## Hist2h2aa1 Histone H2A type 2-A, Mus musculus

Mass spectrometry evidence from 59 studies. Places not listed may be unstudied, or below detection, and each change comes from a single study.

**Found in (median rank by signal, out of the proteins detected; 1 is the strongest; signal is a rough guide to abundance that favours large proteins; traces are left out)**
• small cell lung cancer cells — no. 1 of 5700 (1 study)
• heart endothelial cells — no. 1 of 820 (1 study)
• immortalized bone marrow-derived macrophages — no. 2 of 3200 (2 studies, 2 to 3)
• skeletal muscle endothelial cells — no. 2 of 810 (1 study)
• lung endothelial cells — no. 3 of 900 (1 study)
• colon (Mus musculus with Citrobacter rodentium) — no. 10 of 4700 (1 study)
• GT1-7 cells — no. 12 of 4200 (1 study)
• cortical thymic epithelial cells — no. 11 of 2900 (1 study)
• Hepa 1-6 cells — no. 19 of 7800 (1 study)
• somites — no. 28 of 7500 (1 study)
• posterior presomitic mesoderm — no. 42 of 7400 (1 study)
• anterior presomitic mesoderm — no. 45 of 7500 (1 study)
• MC3T3 cells — no. 16 of 480 (1 study)
• mIMCD3 cells — no. 63 of 5400 (1 study)
• Y1 cells — no. 56 of 3400 (1 study)
• monocytic MDSCs — no. 69 of 1900 (1 study)
• Paneth cells — no. 160 of 4600 (1 study)
• primary myoblasts — no. 190 of 6000 (1 study)
• Paneth cells (Mus musculus with Salmonella enterica) — no. 170 of 4600 (1 study)
• Th17 cells — no. 210 of 3100 (1 study)
• dorsal root ganglion macrophages — no. 180 of 1900 (1 study)
• Renca cells — no. 160 of 920 (1 study)
• pulmonary artery smooth muscle cells — no. 270 of 2200 (1 study)
• bone marrow-derived macrophages — no. 440 of 4900 (4 studies, 4 to 2200)
• muscle — no. 200 of 840 (1 study)
• hippocampal neurons — no. 690 of 8000 (1 study)
• Hoxb8-FL cells — no. 420 of 2600 (1 study)
• periodontal ligament — no. 200 of 500 (1 study)
• TtT/GF cells — no. 390 of 2000 (1 study)
• NIH-3T3 cells — no. 800 of 6200 (4 studies, 6 to 2300)
• T-cell blasts — no. 920 of 4100 (1 study)
• cecal contents (microbial community with Mus musculus) — no. 630 of 1800 (1 study)
• MEF cells — no. 1100 of 5100 (1 study)
• embryonic heart ventricle — no. 350 of 500 (1 study)
• alveolar type 2 cells — no. 1400 of 3700 (1 study)
• hematopoietic stem cells — no. 770 of 1200 (1 study)
• lacrimal gland — no. 960 of 1500 (1 study)
• bone marrow — no. 2000 of 4900 (2 studies, 16 to 3900)
• γδT17 cells — no. 3400 of 6100 (1 study)

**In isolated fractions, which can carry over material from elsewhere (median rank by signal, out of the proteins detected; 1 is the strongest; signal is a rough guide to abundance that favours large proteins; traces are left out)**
• lung, extracellular vesicles — no. 13 of 3600 (1 study)
• iKras PDAC cells, OOPS organic phase — no. 17 of 2600 (1 study)
• MC3T3-E1 cells, matrix vesicles — no. 22 of 1600 (1 study)
• AML12 cells, extracellular vesicles — no. 12 of 240 (1 study)
• GT1-7 cells, mitochondria — no. 66 of 3400 (1 study)
• placenta, extracellular vesicles — no. 85 of 1200 (1 study)
• 4T1 cells, extracellular vesicles — no. 82 of 1100 (1 study)
• liver, decellularized extracellular matrix — no. 29 of 140 (1 study)
• iKras PDAC cells, RNA-bound proteins (OOPS interface) — no. 170 of 2200 (1 study)
• GT1-7 cells, light organelle pellet — no. 240 of 3500 (1 study)
• liver, post-nuclear supernatant — no. 320 of 3800 (1 study)
• E0771 LM2 cells, plasma membrane — no. 690 of 3300 (1 study)
• T-cell blasts, exosomes — no. 850 of 3100 (1 study)
• heart left ventricle, soluble fraction — no. 1700 of 5500 (1 study)

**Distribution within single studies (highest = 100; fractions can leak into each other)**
• kidney 100, liver 38, brain 37
• blastocyst 100, morula 45, 8-cell embryo 34, late 2-cell embryo 27, down to MII oocytes 8

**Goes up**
• tibial bone marrow of adult male C57BL/6JCrl mice | adenine-induced chronic kidney disease vs control diet, both vehicle-treated | 6.2x (n=5)
• bronchoalveolar lavage fluid of mice | LPS (48 h) vs unchallenged, wild type mice | 14x
• bronchoalveolar lavage fluid of mice | LPS (48 h) vs unchallenged, mannose receptor knockout mice | 33x
• mouse oocytes and preimplantation embryos | late 2-cell embryo vs late 1-cell embryo | 3x (n=3)
• mouse NIH-3T3 fibroblasts | valinomycin with oleic acid vs valinomycin alone | 1.6x (n=3)
• striatum of mice | R6/2 vs non-carrier, both with astrocyte-targeted ZFP | 4.5x (n=3)

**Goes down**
• aorta segments of adult male Ldlr-/- mice | angiotensin II infusion vs saline | 1.6x (n=48)
• matrix vesicles isolated from extracellular matrix of MC3T3-E1 mouse osteoblast cultures | day 21 vs day 7 of osteogenic differentiation | 2.3x (n=3)
• naive CD4+ T cells purified from spleens of mice | 24 h activation with anti-CD3/CD28 vs resting, young mice | 2.2x (n=3)

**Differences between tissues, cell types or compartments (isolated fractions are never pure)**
• Mus musculus | kidney vs brain | 2.7x higher (n=2)
• Mus musculus T-cell blasts | TIS vs parental cell lysate | 21x lower (n=3)
• Mus musculus T-cell blasts | TIS vs parental cell lysate | 4.2x lower (n=3)
• Mus musculus T-cell blasts | exosomes vs parental cell lysate | 3.2x lower (n=3)

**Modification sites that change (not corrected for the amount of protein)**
• S123 phosphorylation (Q6GSS7): mouse Ba/F3 pro-B cells expressing JAK2 V617F | MEK inhibitor vs DMSO | 3.9x lower (n=4)